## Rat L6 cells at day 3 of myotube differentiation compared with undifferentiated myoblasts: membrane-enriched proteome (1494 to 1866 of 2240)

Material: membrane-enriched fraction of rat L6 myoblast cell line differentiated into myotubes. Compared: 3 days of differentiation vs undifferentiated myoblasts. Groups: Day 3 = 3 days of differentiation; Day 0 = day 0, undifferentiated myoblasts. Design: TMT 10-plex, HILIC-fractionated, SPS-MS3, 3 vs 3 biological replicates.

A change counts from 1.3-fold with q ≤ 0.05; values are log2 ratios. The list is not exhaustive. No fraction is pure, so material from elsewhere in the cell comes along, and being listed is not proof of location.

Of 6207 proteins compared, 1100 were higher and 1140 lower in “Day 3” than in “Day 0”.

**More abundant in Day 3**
Gm2a GM2 ganglioside activator; +0.5, 3/3 agree
Xrcc1 DNA repair protein XRCC1; +0.5, 3/3 agree
Dmac2l ATP synthase subunit s, mitochondrial; +0.5, 3/3 agree
Itpk1 Protein Itpk1; +0.5, 3/3 agree
Acadm Medium-chain specific acyl-CoA dehydrogenase, mitochondrial; +0.5, 3/3 agree
Adcy2 Adenylate cyclase type 2; +0.5, 3/3 agree
Iars2 Protein Iars2; +0.5, 3/3 agree
Stxbp1 Syntaxin-binding protein 1; +0.5, 3/3 agree
Nsfl1c NSFL1 cofactor p47; +0.5, 3/3 agree
Cacna2d1 Isoform of P54290, Voltage-dependent calcium channel subunit alpha-2/delta-1; +0.5, 3/3 agree
Cc2d1b Coiled-coil and C2 domain-containing protein 1B; +0.5, 3/3 agree
Vdac3 Isoform of Q9R1Z0, Voltage-dependent anion-selective channel protein 3; +0.5, 3/3 agree
Eif2b2 Isoform of Q62818, Translation initiation factor eIF-2B subunit beta; +0.5, 3/3 agree
Fdps Isoform of P05369, Ac2-125; +0.5, 3/3 agree
Idh3a Isoform of Q99NA5, Isocitrate dehydrogenase; +0.5, 3/3 agree
Actr1b ARP1 actin-related protein 1 homolog B (Yeast); +0.5, 3/3 agree
Amot Protein Amot; +0.5, 3/3 agree
Rragc Protein Rragc; +0.5, 3/3 agree
Hdac5 Protein Hdac5; +0.5, 3/3 agree
Ppp3cb Serine/threonine-protein phosphatase 2B catalytic subunit beta isoform; +0.5, 3/3 agree
Nkiras2 NFKB inhibitor interacting Ras-like protein 2 (Predicted), isoform CRA_a; +0.5, 3/3 agree
Emilin1 Elastin microfibril interfacer 1 (Predicted), isoform CRA_b; +0.5, 3/3 agree
Metap2 Methionine aminopeptidase 2; +0.5, 3/3 agree
Nubp2 Cytosolic Fe-S cluster assembly factor NUBP2; +0.5, 3/3 agree
Cul5 Isoform of Q9JJ31, Cullin 5; +0.5, 3/3 agree
Nisch Nischarin; +0.5, 3/3 agree
Recql ATP-dependent DNA helicase Q1; +0.5, 3/3 agree
Ppp1r37 Protein phosphatase 1 regulatory subunit 37; +0.5, 3/3 agree
Wdr55 Isoform of Q66HG8, LRRG00133; +0.5, 3/3 agree
Kif3c Isoform of O55165, Kinesin-like protein; +0.5, 3/3 agree
Ppp4r2 Protein Ppp4r2; +0.5, 2/2 agree
Usp12 Protein Usp12; +0.5, 3/3 agree
Esd S-formylglutathione hydrolase; +0.5, 3/3 agree
Tamalin General receptor for phosphoinositides 1-associated scaffold protein; +0.5, 3/3 agree
Atat1 Alpha-tubulin N-acetyltransferase 1; +0.5, 3/3 agree
Rab4a Isoform of P05714, Ras-related protein Rab-4A; +0.5, 3/3 agree
Ppp3ca Protein phosphatase 3 catalytic subunit alpha; +0.5, 3/3 agree
Kif1b Kinesin-like protein KIF1B; +0.5, 3/3 agree
Acadsb Isoform of P70584, Short/branched chain-specific acyl-CoA dehydrogenase, mitochondrial; +0.5, 3/3 agree
Zng1 Zinc-regulated GTPase metalloprotein activator 1; +0.5, 3/3 agree
Hsph1 Heat shock protein 105 kDa; +0.5, 3/3 agree
Mlycd Malonyl-CoA decarboxylase, mitochondrial; +0.5, 3/3 agree
Brd1 Bromodomain containing 1 (Predicted); +0.5, 3/3 agree
Umps Protein Umps; +0.5, 3/3 agree
Vps16 Protein Vps16; +0.5, 3/3 agree
Slc30a9 Protein Slc30a9; +0.5, 3/3 agree
Gabarapl2 Gamma-aminobutyric acid receptor-associated protein-like 2; +0.5, 3/3 agree
Gtf2h2 General transcription factor IIH subunit 2; +0.5, 3/3 agree
Slc22a5 Isoform of O70594, Solute carrier family 22 member 5; +0.5, 3/3 agree
Wipi2 WD repeat domain phosphoinositide-interacting protein 2; +0.5, 3/3 agree
Rufy3 Isoform of Q5FVJ0, Protein RUFY3; +0.5, 3/3 agree
Psmd4 Antisecretory factor; +0.5, 3/3 agree
Rabep1 Isoform of O35550, Rab GTPase-binding effector protein 1; +0.5, 3/3 agree
Fkbp9 Peptidyl-prolyl cis-trans isomerase FKBP9; +0.5, 3/3 agree
Mob2 Protein Mob2; +0.5, 3/3 agree
Ece2 Protein Ece2; +0.5, 3/3 agree
Mlst8 Isoform of Q9Z2K5, G protein beta subunit-like, isoform CRA_a; +0.5, 3/3 agree
Tcaf2 Protein Fam115c; +0.5, 3/3 agree
Anxa11 Annexin; +0.5, 3/3 agree
Map4 Isoform of Q5M7W5, Microtubule-associated protein; +0.5, 3/3 agree
Atp11b Phospholipid-transporting ATPase; +0.5, 3/3 agree
Sf3a3 Protein Sf3a3; +0.5, 3/3 agree
Pdcd2 Programmed cell death protein 2; +0.5, 3/3 agree
Mib1 Protein Mib1; +0.5, 3/3 agree
C1r C1r protein; +0.5, 3/3 agree
Dynll1 Dynein light chain 1, cytoplasmic; +0.5, 3/3 agree
Lrrc47 Protein Lrrc47; +0.5, 3/3 agree
P33monox Putative monooxygenase p33MONOX; +0.5, 3/3 agree
Cryz Quinone oxidoreductase; +0.5, 3/3 agree
Opa1 Dynamin-like GTPase OPA1, mitochondrial; +0.5, 3/3 agree
Taf5 Protein Taf5; +0.5, 3/3 agree
RGD1304704 Isoform of Q6QI16, Protein RGD1304704; +0.5, 3/3 agree
Atrx Isoform of P70486, Transcriptional regulator ATRX; +0.5, 3/3 agree
Timm10b Mitochondrial import inner membrane translocase subunit Tim10 B; +0.5, 3/3 agree
Entpd5 Isoform of Q6P6S9, Ectonucleoside triphosphate diphosphohydrolase 5; +0.5, 3/3 agree
Fam98a Protein FAM98A; +0.5, 3/3 agree
Get3 ATPase Get3; +0.5, 3/3 agree
Exosc3 Protein Exosc3; +0.5, 3/3 agree
Gcdh Glutaryl-Coenzyme A dehydrogenase (Predicted); +0.5, 3/3 agree
Ypel5 Protein yippee-like; +0.5, 3/3 agree
Dnajc7 Protein Dnajc7; +0.5, 3/3 agree
Dcaf11 DDB1- and CUL4-associated factor 11; +0.5, 3/3 agree
Nudcd2 NudC domain-containing protein 2; +0.5, 3/3 agree
Fbxl18 Protein Fbxl18; +0.5, 3/3 agree
Oxsr1 Oxidative-stress responsive 1 (Predicted); +0.5, 3/3 agree
Ivd Isovaleryl-CoA dehydrogenase, mitochondrial; +0.5, 3/3 agree
Micos10 MICOS complex subunit Mic10; +0.5, 3/3 agree
Sh3glb1 Endophilin-B1; +0.5, 3/3 agree
Auh Methylglutaconyl-CoA hydratase, mitochondrial; +0.5, 3/3 agree
Agfg1 Arf-GAP domain and FG repeat-containing protein 1; +0.5, 3/3 agree
Rtcd1 Protein Rtcd1; +0.5, 3/3 agree
Npepl1 Aminopeptidase-like 1 (Predicted); +0.5, 3/3 agree
Zfyve21 Isoform of D3ZVP7, Zinc finger FYVE domain-containing protein 21; +0.5, 3/3 agree
Pgm1 Phosphoglucomutase-1; +0.5, 3/3 agree
Nfkb2 Nuclear factor of kappa light polypeptide gene enhancer in B-cells 2, p49/p100; +0.5, 3/3 agree
Idh2 Isocitrate dehydrogenase [NADP], mitochondrial; +0.5, 3/3 agree
Ctc1 Protein Ctc1; +0.5, 3/3 agree
Ogt Isoform of P56558, O-linked N-acetylglucosamine (GlcNAc) transferase (UDP-N-acetylglucosamine:polypeptide-N-acetylglucosaminyl transferase), isoform CRA_a; +0.5, 3/3 agree
Tmem201 Protein Tmem201; +0.5, 3/3 agree
Pde10a cAMP and cAMP-inhibited cGMP 3',5'-cyclic phosphodiesterase 10A; +0.5, 3/3 agree
Slu7 Isoform of Q80ZG5, Pre-mRNA-splicing factor SLU7; +0.5, 3/3 agree
Wdr82 Protein Wdr82; +0.5, 3/3 agree
Ap4e1 Protein Ap4e1; +0.5, 3/3 agree
RGD1310429 Protein RGD1310429; +0.5, 3/3 agree
Nnt Nicotinamide nucleotide transhydrogenase; +0.5, 3/3 agree
Txnl1 Isoform of Q920J4, Thioredoxin-like protein 1; +0.5, 3/3 agree
Eno1 phosphopyruvate hydratase; +0.5, 3/3 agree
Iws1 Isoform of Q3SWT4, Protein IWS1 homolog; +0.5, 3/3 agree
Lrba Protein Lrba; +0.5, 3/3 agree
Sorcs2 Protein Sorcs2; +0.5, 3/3 agree
Pcmtd1 Protein Pcmtd1; +0.5, 3/3 agree
Scpep1 Retinoid-inducible serine carboxypeptidase; +0.5, 3/3 agree
Ccndbp1 Isoform of Q5BK06, Cyclin-D1-binding protein 1; +0.5, 3/3 agree
Nlrx1 NLR family member X1; +0.5, 3/3 agree
Ndufa8 Protein Ndufa8; +0.5, 3/3 agree
Igfbp7 Insulin-like growth factor binding protein 7, isoform CRA_b; +0.5, 3/3 agree
Seh1l Protein Seh1l; +0.5, 3/3 agree
Acp1 Isoform of P41498, Low molecular weight phosphotyrosine protein phosphatase; +0.5, 3/3 agree
Pelo Protein pelota homolog; +0.5, 3/3 agree
Crkl Crk-like protein; +0.5, 3/3 agree
Hnrnph3 Heterogeneous nuclear ribonucleoprotein H3 (2H9) (Predicted), isoform CRA_c; +0.5, 3/3 agree
Rogdi Protein rogdi homolog; +0.5, 3/3 agree
Trnt1 Protein LOC100911093; +0.5, 3/3 agree
Chrd Chordin; +0.5, 3/3 agree
Klhl13 Kelch-like 13 (Drosophila); +0.5, 3/3 agree
Tbc1d24 Protein Tbc1d24; +0.5, 3/3 agree
Timm22 Mitochondrial import inner membrane translocase subunit Tim22; +0.5, 3/3 agree
Guk1 Guanylate kinase 1, isoform CRA_a; +0.5, 3/3 agree
Gsto1 Isoform of Q9Z339, Glutathione S-transferase omega 1; +0.5, 3/3 agree
Actr6 ARP6 actin-related protein 6 homolog (Yeast); +0.5, 3/3 agree
Dyrk1a Dual specificity tyrosine-phosphorylation-regulated kinase 1A; +0.5, 3/3 agree
Gstm2 Glutathione S-transferase Mu 2; +0.5, 3/3 agree
Gramd4 Protein Gramd4; +0.5, 3/3 agree
Pank4 Isoform of Q923S8, Pantothenate kinase 4; +0.5, 3/3 agree
Ahsa2 Protein Ahsa2; +0.5, 3/3 agree
Snx12 Protein Snx12; +0.5, 3/3 agree
Ptrf Isoform of P85125, Polymerase I and transcript release factor; +0.5, 3/3 agree
Nup155 Isoform of P37199, Nuclear pore complex protein Nup155; +0.5, 3/3 agree
Notch1 Neurogenic locus notch homolog protein 1; +0.5, 3/3 agree
Eef1e1 Eukaryotic translation elongation factor 1 epsilon 1; +0.5, 3/3 agree
Acsf2 Medium-chain acyl-CoA ligase ACSF2, mitochondrial; +0.5, 3/3 agree
Abcf1 ATP-binding cassette sub-family F member 1; +0.5, 3/3 agree
Rprd2 Protein LOC100364568; +0.5, 3/3 agree
Sgcb Protein Sgcb; +0.5, 3/3 agree
Anxa4 Isoform of P55260, Annexin; +0.5, 3/3 agree
Dctn4 Dynactin subunit 4; +0.5, 3/3 agree
Fam210a Protein FAM210A; +0.5, 3/3 agree
Snx5 Sorting nexin-5; +0.5, 3/3 agree
Psmd12 Proteasome (Prosome, macropain) 26S subunit, non-ATPase, 12; +0.5, 3/3 agree
Tmem65 Protein Tmem65; +0.5, 3/3 agree
Pcmt1 Protein-L-isoaspartate(D-aspartate) O-methyltransferase; +0.5, 3/3 agree
Dusp27 Protein Dusp27; +0.5, 3/3 agree
A0A0G2JXG5 Uncharacterized protein; +0.5, 3/3 agree
Mmab Protein Mmab; +0.5, 3/3 agree
Ccnt2 Cyclin T2 (Predicted); +0.5, 3/3 agree
Acot2 Acyl-coenzyme A thioesterase 2, mitochondrial; +0.5, 3/3 agree
Akr7a2 Aflatoxin B1 aldehyde reductase member 2; +0.5, 3/3 agree
Rbm45 Isoform of Q8CFD1, Developmentally regulated RNA-binding protein 1; +0.5, 3/3 agree
Acad8 Protein Acad8; +0.4, 3/3 agree
Sgpp1 Sphingosine-1-phosphate phosphatase 1; +0.4, 3/3 agree
Gls Glutaminase kidney isoform, mitochondrial; +0.4, 3/3 agree
Col8a1 Protein Col8a1; +0.4, 3/3 agree
RGD1309188 Protein RGD1309188; +0.4, 3/3 agree
Spats2 Protein Spats2; +0.4, 3/3 agree
Kif1bp Isoform of Q4G074, RCG21965, isoform CRA_c; +0.4, 3/3 agree
Epm2aip1 Protein Epm2aip1; +0.4, 3/3 agree
Vamp2 Vesicle-associated membrane protein 2; +0.4, 3/3 agree
Tufm Elongation factor Tu, mitochondrial; +0.4, 3/3 agree
Naa38 Protein Naa38; +0.4, 3/3 agree
Rnf123 E3 ubiquitin-protein ligase RNF123; +0.4, 3/3 agree
Hint1 Adenosine 5'-monophosphoramidase HINT1; +0.4, 3/3 agree
Rabggtb Isoform of Q08603, Geranylgeranyl transferase type-2 subunit beta; +0.4, 3/3 agree
Myd88 Myeloid differentiation primary response protein MyD88; +0.4, 3/3 agree
Vac14 Protein VAC14 homolog; +0.4, 3/3 agree
Atp5pb ATP synthase peripheral stalk subunit b, mitochondrial; +0.4, 3/3 agree
Btbd1 BTB (POZ) domain containing 1; +0.4, 3/3 agree
Rtf1 Protein Rtf1; +0.4, 3/3 agree
Pitpna Phosphatidylinositol transfer protein alpha isoform; +0.4, 3/3 agree
Mat2b Methionine adenosyltransferase 2 subunit beta; +0.4, 3/3 agree
C2cd2 Protein C2cd2; +0.4, 3/3 agree
Csnk1a1 Isoform of P97633, Casein kinase I isoform alpha; +0.4, 3/3 agree
Rasa1 Ras GTPase-activating protein 1; +0.4, 3/3 agree
Srp72 Signal recognition particle subunit SRP72; +0.4, 3/3 agree
Samhd1 Protein Samhd1; +0.4, 3/3 agree
Idh3B Isocitrate dehydrogenase [NAD] subunit beta, mitochondrial; +0.4, 3/3 agree
Kif3a Kinesin-like protein; +0.4, 3/3 agree
Sypl1 Isoform of A0A0G2KA82, Protein Sypl1; +0.4, 3/3 agree

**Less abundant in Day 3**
LOC100362366 Protein LOC100362366; -0.5, 3/3 agree
LOC100361060 60S ribosomal protein L36; -0.5, 3/3 agree
Notch3 Isoform of Q9R172, Neurogenic locus notch homolog protein 3; -0.5, 3/3 agree
Specc1 Protein Specc1; -0.5, 3/3 agree
Dad1 Dolichyl-diphosphooligosaccharide--protein glycosyltransferase subunit DAD1; -0.5, 3/3 agree
Ptdss1 Isoform of Q5PQL5, Phosphatidylserine synthase 1; -0.5, 3/3 agree
Gemin8 Gem (Nuclear organelle) associated protein 8; -0.5, 3/3 agree
Rps6 Small ribosomal subunit protein eS6; -0.5, 3/3 agree
Tmem208 Protein Tmem208; -0.5, 3/3 agree
Wwox Protein Wwox; -0.5, 2/2 agree
Inf2 Protein Inf2; -0.5, 3/3 agree
Cav2 Isoform of Q2IBC5, Caveolin; -0.5, 3/3 agree
LOC103689982 Protein LOC103689982; -0.5, 3/3 agree
Tctn1 Protein Tctn1; -0.5, 3/3 agree
Ube2j1 Protein Ube2j1; -0.5, 3/3 agree
Rlim Protein LOC100910646; -0.5, 3/3 agree
Rpl26 Isoform of P12749, 60S ribosomal protein L26; -0.5, 3/3 agree
Itgav Protein Itgav; -0.5, 3/3 agree
Dock1 Protein Dock1; -0.5, 3/3 agree
Dera Protein Dera; -0.5, 3/3 agree
Pkd1 Protein Pkd1; -0.5, 3/3 agree
Trpm7 Isoform of Q925B3, Transient receptor potential cation channel subfamily M member 7; -0.5, 3/3 agree
Nras GTPase NRas; -0.5, 3/3 agree
Mmp2 72 kDa type IV collagenase; -0.5, 3/3 agree
Prkar2a Isoform of P12368, cAMP-dependent protein kinase type II-alpha regulatory subunit; -0.5, 3/3 agree
Ptpmt1 Isoform of P0C089, Phosphatidylglycerophosphatase and protein-tyrosine phosphatase 1; -0.5, 3/3 agree
Selenof Selenoprotein F; -0.5, 3/3 agree
Cox16 Protein Cox16; -0.5, 3/3 agree
Lmf1 Lipase maturation factor; -0.5, 3/3 agree
LOC691931 Protein LOC691931; -0.5, 3/3 agree
Aldh16a1 Aldehyde dehydrogenase family 16 member A1; -0.5, 3/3 agree
Efemp2 Protein Efemp2; -0.5, 3/3 agree
Rhoa Transforming protein RhoA; -0.5, 3/3 agree
Soga1 Protein Soga1; -0.5, 3/3 agree
Tm9sf3 Protein Tm9sf3; -0.5, 3/3 agree
Alg9 Asparagine-linked glycosylation 9 homolog (Yeast, alpha 1,2 mannosyltransferase) (Predicted); -0.5, 3/3 agree
Ybx3 Y-box-binding protein 3; -0.5, 3/3 agree
Psmb8 Isoform of P28064, Proteasome subunit beta type; -0.5, 3/3 agree
Ctif Protein Ctif; -0.5, 3/3 agree
Emd Isoform of Q63190, Emd protein; -0.5, 3/3 agree
Mfn1 Mitofusin-1; -0.5, 3/3 agree
Srpk1 Protein Srpk1; -0.5, 3/3 agree
Ehmt2 Isoform of Q6MG72, Protein Ehmt2; -0.5, 3/3 agree
B3gnt1 Protein B3gnt1; -0.5, 3/3 agree
Ash1l Histone-lysine N-methyltransferase; -0.5, 3/3 agree
H2afv Histone H2A; -0.5, 3/3 agree
Rab18 Ras-related protein Rab-18; -0.5, 3/3 agree
Adam17 Isoform of Q9Z1K9, A disintegrin and metalloproteinase domain 17 (Tumor necrosis factor, alpha, converting enzyme), isoform CRA_a; -0.5, 3/3 agree
Tmco1 Calcium load-activated calcium channel; -0.5, 3/3 agree
Cul4b Cullin 4B (Predicted); -0.5, 3/3 agree
LOC100909752 Procollagen, type XV, isoform CRA_a; -0.5, 3/3 agree
Ryk Protein Ryk; -0.5, 3/3 agree
Por NADPH--cytochrome P450 reductase; -0.5, 3/3 agree
Rrp8 Ribosomal RNA-processing protein 8; -0.5, 3/3 agree
LOC689899 Protein LOC689899; -0.5, 3/3 agree
Spcs2 Protein Spcs2; -0.5, 3/3 agree
Cav1 Caveolin-1; -0.5, 3/3 agree
Mfsd5 Protein Mfsd5; -0.5, 3/3 agree
Add3 Gamma-adducin; -0.5, 3/3 agree
Rpn2 Dolichyl-diphosphooligosaccharide--protein glycosyltransferase subunit 2; -0.5, 3/3 agree
Lpcat1 Lysophosphatidylcholine acyltransferase 1; -0.5, 3/3 agree
Syne3 Protein Syne3; -0.5, 3/3 agree
Tmem64 Protein Tmem64; -0.5, 3/3 agree
G3bp1 Protein G3bp1; -0.5, 3/3 agree
Dnajc25 Isoform of Q5BJW9, DnaJ homolog subfamily C member 25; -0.5, 3/3 agree
Ptprs Receptor-type tyrosine-protein phosphatase S; -0.5, 3/3 agree
Khsrp Isoform of Q99PF5, Far upstream element-binding protein 2; -0.5, 3/3 agree
Macroh2a1 Core histone macro-H2A.1; -0.5, 3/3 agree
Cr1l Isoform of Q63135, Complement component receptor 1-like protein; -0.5, 3/3 agree
Mical2 [F-actin]-monooxygenase MICAL2; -0.5, 3/3 agree
Acot7 Cytosolic acyl coenzyme A thioester hydrolase; -0.5, 3/3 agree
Ubr5 E3 ubiquitin-protein ligase UBR5; -0.5, 3/3 agree
Sema6a Protein Sema6a; -0.5, 3/3 agree
Cisd2 Protein Cisd2; -0.5, 3/3 agree
Mill2 MHC class I-like protein MILL2; -0.5, 3/3 agree
Tmem209 Transmembrane protein 209; -0.5, 3/3 agree
Lysmd3 LysM and putative peptidoglycan-binding domain-containing protein 3; -0.5, 3/3 agree
Htt Isoform of P51111, Huntingtin; -0.5, 3/3 agree
Glipr1 GLI pathogenesis-related 1; -0.5, 3/3 agree
Sgms2 Isoform of Q4JM44, Phosphatidylcholine:ceramide cholinephosphotransferase 2; -0.5, 3/3 agree
Tmem120a Transmembrane protein 120A; -0.5, 3/3 agree
Snrnp70 Protein Snrnp70; -0.5, 3/3 agree
Cant1 Soluble calcium-activated nucleotidase 1; -0.5, 3/3 agree
Tap1 Antigen peptide transporter 1; -0.5, 3/3 agree
Chst15 Isoform of Q8CHI9, Sulfotransferase; -0.5, 3/3 agree
Adam9 Protein Adam9; -0.5, 3/3 agree
Rpl13 Large ribosomal subunit protein eL13; -0.5, 3/3 agree
Faf2 Isoform of Q5BK32, FAS-associated factor 2; -0.5, 3/3 agree
Slc25a30 Kidney mitochondrial carrier protein 1; -0.5, 3/3 agree
Clcn3 H(+)/Cl(-) exchange transporter 3; -0.5, 3/3 agree
Zfp57 Zinc finger protein 57; -0.5, 2/2 agree
Il17ra Protein Il17ra; -0.5, 3/3 agree
Plscr1 Isoform of P58195, Phospholipid scramblase 1; -0.5, 3/3 agree
Comt Catechol O-methyltransferase; -0.5, 3/3 agree
Fubp1 Far upstream element-binding protein 1; -0.5, 3/3 agree
Xdh Isoform of P22985, RCG61833; -0.5, 3/3 agree
Rap1b Ras-related protein Rap-1b; -0.5, 3/3 agree
Ddost Isoform of Q641Y0, Dolichyl-diphosphooligosaccharide--protein glycosyltransferase 48 kDa subunit; -0.5, 3/3 agree
Hnrnpu Protein Hnrnpu; -0.5, 3/3 agree
Pdlim2 PDZ and LIM domain protein 2; -0.5, 2/2 agree
Spc25 Kinetochore protein Spc25; -0.5, 3/3 agree
Suco Isoform of Q710E6, SUN domain-containing ossification factor; -0.5, 3/3 agree
Smarcd2 SWI/SNF-related matrix-associated actin-dependent regulator of chromatin subfamily D member 2; -0.5, 3/3 agree
A0A0G2K7N7 Uncharacterized protein; -0.5, 3/3 agree
Fasn Fatty acid synthase; -0.5, 3/3 agree
Abhd12 Lysophosphatidylserine lipase ABHD12; -0.5, 3/3 agree
Stx17 Syntaxin-17; -0.5, 3/3 agree
Itpr1 Inositol 1,4,5-trisphosphate-gated calcium channel ITPR1; -0.5, 3/3 agree
Ern1 Protein Ern1; -0.5, 3/3 agree
Serpine2 Isoform of P07092, Glia-derived nexin; -0.5, 3/3 agree
Cldnd1 Claudin domain containing 1, isoform CRA_b; -0.5, 3/3 agree
Pnn Protein Pnn; -0.5, 3/3 agree
Bfar Bifunctional apoptosis regulator; -0.5, 3/3 agree
Pabpc1 Polyadenylate-binding protein 1; -0.5, 3/3 agree
Cnn2 Calponin; -0.5, 3/3 agree
B3galnt2 Protein B3galnt2; -0.5, 3/3 agree
Herc1 Protein Herc1; -0.5, 3/3 agree
Ssb Isoform of P38656, Lupus La protein homolog; -0.5, 3/3 agree
Ddah1 N(G),N(G)-dimethylarginine dimethylaminohydrolase 1; -0.5, 3/3 agree
Morc2 Protein Morc2; -0.5, 3/3 agree
Dcakd Dephospho-CoA kinase domain-containing protein; -0.5, 3/3 agree
Ube2k Huntingtin interacting protein 2 (Predicted), isoform CRA_a; -0.5, 3/3 agree
Vcan Versican core protein; -0.5, 3/3 agree
Adam19 Protein Adam19; -0.5, 3/3 agree
Alg5 Asparagine-linked glycosylation 5 homolog (Yeast, dolichyl-phosphate beta-glucosyltransferase), isoform CRA_a; -0.5, 3/3 agree
Cavin3 Caveolae-associated protein 3; -0.5, 3/3 agree
Rab27a Ras-related protein Rab-27A; -0.5, 3/3 agree
Fbxo11 F-box only protein 11; -0.5, 3/3 agree
Sppl3 Protein Sppl3; -0.5, 3/3 agree
Nckap1 Nck-associated protein 1; -0.5, 3/3 agree
Epha4 Receptor protein-tyrosine kinase; -0.5, 3/3 agree
Lrrc75a Protein Lrrc75a; -0.5, 3/3 agree
Bahd1 Protein Bahd1; -0.5, 2/2 agree
B9d2 B9 domain-containing protein 2; -0.5, 3/3 agree
Zmpste24 Protein Zmpste24; -0.5, 3/3 agree
Plxnb2 Plexin B2; -0.5, 3/3 agree
Q642A4 UPF0598 protein C8orf82 homolog; -0.5, 3/3 agree
Pfas Protein LOC100912917; -0.5, 3/3 agree
Marcks Myristoylated alanine-rich C-kinase substrate; -0.5, 3/3 agree
Scrib Protein Scrib; -0.5, 3/3 agree
Grk6 Isoform of P97711, G protein-coupled receptor kinase 6; -0.5, 3/3 agree
Oat Ornithine aminotransferase, mitochondrial; -0.5, 3/3 agree
LOC100912218 Protein LOC100912218; -0.5, 3/3 agree
Tra2a Protein Tra2a; -0.5, 3/3 agree
RGD1307929 Protein RGD1307929; -0.5, 3/3 agree
Uhrf1 Isoform of Q7TPK1, E3 ubiquitin-protein ligase UHRF1; -0.5, 3/3 agree
Slc39a7 Zinc transporter SLC39A7; -0.5, 3/3 agree
Fkrp Fukutin related protein; -0.5, 3/3 agree
Kpnb1 Isoform of P52296, Importin subunit beta-1; -0.5, 3/3 agree
G3bp2 GTPase activating protein (SH3 domain) binding protein 2; -0.5, 3/3 agree
LOC100911130 Protein LOC100911130; -0.5, 3/3 agree
Neo1 Neogenin; -0.5, 3/3 agree
Ipo5 Protein Ipo5; -0.5, 3/3 agree
Jagn1 Protein jagunal homolog 1; -0.5, 3/3 agree
Ilf3 Isoform of Q9JIL3, Interleukin enhancer-binding factor 3; -0.5, 3/3 agree
Rpl34 Isoform of P11250, 60S ribosomal protein L34; -0.5, 3/3 agree
Ncaph2 Isoform of Q4V8I2, Condensin-2 complex subunit H2; -0.5, 3/3 agree
Fuk Protein Fuk; -0.5, 3/3 agree
Slc25a16 Isoform of P16261, Graves disease carrier protein; -0.5, 3/3 agree
Ptprm Protein-tyrosine-phosphatase; -0.5, 3/3 agree
Cpt1c Palmitoyl thioesterase CPT1C; -0.5, 3/3 agree
Tmem87a Protein Tmem87a; -0.5, 3/3 agree
Dkc1 H/ACA ribonucleoprotein complex subunit DKC1; -0.5, 3/3 agree
Ctdspl2 Isoform of Q5XIK8, CTD small phosphatase-like protein 2; -0.5, 3/3 agree
Pcdhga1 Protein Pcdhga1; -0.5, 3/3 agree
Copz1 Coatomer protein complex, subunit zeta 1 (Predicted); -0.5, 3/3 agree
Nfxl1 Protein Nfxl1; -0.5, 3/3 agree
Snrpa Protein Snrpa; -0.5, 3/3 agree
Emp3 Epithelial membrane protein 3; -0.5, 3/3 agree
Ints6 Protein Ints6; -0.5, 3/3 agree
Suv39h2 Protein Suv39h2; -0.5, 3/3 agree
Rtn3 Isoform of Q6RJR6, Reticulon; -0.5, 3/3 agree
Ubxn4 UBX domain-containing protein 4; -0.5, 3/3 agree
Tapbp Protein Tapbp; -0.5, 3/3 agree
Gna12 Isoform of Q63210, Guanine nucleotide binding protein alpha 12; -0.5, 3/3 agree
Pgm2 Pgm2 protein; -0.5, 3/3 agree
Msh6 Protein Msh6; -0.5, 3/3 agree
Trpm4 Isoform of Q9ESQ5, Transient receptor potential cation channel subfamily M member 4; -0.5, 3/3 agree
Samd1 Protein Samd1; -0.5, 3/3 agree
Cd200 OX-2 membrane glycoprotein; -0.5, 3/3 agree
Rala Ras-related protein Ral-A; -0.5, 3/3 agree
Hnrnpab Isoform of Q9QX81, CArG-binding factor A; -0.5, 3/3 agree
Ptprg Protein-tyrosine-phosphatase; -0.5, 3/3 agree
Ckap5 Protein Ckap5; -0.5, 3/3 agree
Tmtc3 Protein Tmtc3; -0.5, 3/3 agree
Slc2a13 Proton myo-inositol cotransporter; -0.5, 3/3 agree